Plexin domain containing 2 (PLXDC2) in Bos taurus [A0JN47]

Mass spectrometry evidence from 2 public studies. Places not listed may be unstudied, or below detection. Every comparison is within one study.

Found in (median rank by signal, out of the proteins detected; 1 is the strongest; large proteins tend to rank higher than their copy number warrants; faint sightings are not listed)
endometrial epithelial cells [no. 720 of 1700 (1 study)]

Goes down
TNFα/IL-6/sIL-6R cytokines vs untreated — culture medium of knee articular cartilage explants from 1-2-week-old calves — 3.4-fold (n=3)
mechanical injury vs uninjured — culture medium of knee articular cartilage explants from 1-2-week-old calves — 1.6-fold (n=3)
injury plus cytokines vs untreated — culture medium of knee articular cartilage explants from 1-2-week-old calves — 2.9-fold (n=3)
dexamethasone vs untreated — culture medium of knee articular cartilage explants from 1-2-week-old calves — 2.6-fold (n=3)